== RNF20 (E3 ubiquitin-protein ligase BRE1A) in Bos taurus ==

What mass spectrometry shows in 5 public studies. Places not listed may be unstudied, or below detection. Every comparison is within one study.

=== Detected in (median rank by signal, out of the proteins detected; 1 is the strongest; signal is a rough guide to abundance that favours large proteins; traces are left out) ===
• 8-12 cell embryo [rank 960 of 1600 (1 study)]
• 4-6 cell embryo [rank 980 of 1600 (1 study)]
• blastocyst [rank 1100 of 2000 (1 study)]
• testis [rank 2100 of 4400 (1 study)]
• kidney [rank 2700 of 5200 (1 study)]
• myoblasts [rank 3000 of 4800 (1 study)]

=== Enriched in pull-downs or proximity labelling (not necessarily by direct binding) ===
• immunoprecipitates from bovine testis; anti-alpha4s pull-down vs OX8 control antibody pull-down: 32x (n=4)